Metabolites in cell pellets of Nostoc punctiforme PCC 73102 grown in shaking flasks

Nostoc punctiforme is a filamentous cyanobacterium that fixes nitrogen in heterocysts and can live in symbiosis with plants. The cells were collected from flask cultures by centrifugation and extracted with 80% methanol. LC-MS/MS fragment spectra were then compared against reference libraries to name the compounds.

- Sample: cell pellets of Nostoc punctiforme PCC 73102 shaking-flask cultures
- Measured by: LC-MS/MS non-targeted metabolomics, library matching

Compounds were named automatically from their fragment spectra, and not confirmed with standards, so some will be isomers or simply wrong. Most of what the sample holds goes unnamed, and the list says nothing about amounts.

- Arginine
- cyclo(Tyr-Pro)
- Dihydroactinidiolide
- Dihydrobiopterin
- Ergothioneine
- gamma-Glutamylmethionine
- Glu-Tyr
- Lumichrome

Among the matches are the cyclic dipeptide cyclo(Tyr-Pro) and dipeptides such as gamma-glutamylmethionine and Glu-Tyr, along with the thiol antioxidant ergothioneine. Dihydroactinidiolide arises from carotenoid breakdown.